**Hipk4 (Homeodomain-interacting protein kinase 4), Mus musculus**

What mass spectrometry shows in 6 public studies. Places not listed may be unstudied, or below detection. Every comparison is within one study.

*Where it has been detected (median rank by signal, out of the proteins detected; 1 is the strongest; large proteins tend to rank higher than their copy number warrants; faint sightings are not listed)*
• round spermatids	no. 1900 of 6100 (2 studies, 1800 to 2100)
• testis	no. 2500 of 5900 (3 studies, 170 to 2900)

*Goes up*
• round spermatids vs late diplotene spermatocytes [sorted male germ cells from mouse testis]: quantified only in Round spermatids (n=3)

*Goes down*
• early diplotene vs late pachytene spermatocytes [sorted male germ cells from mouse testis]: quantified only in Late pachytene (n=3)
• Mov10l1 conditional knockout vs littermate control [testes of adult mice]: 4-fold (n=5)
• NHWD870 (4 mg/kg, 3 weeks) vs untreated [testis of six-week-old male C57 mice]: 1.5-fold (n=3)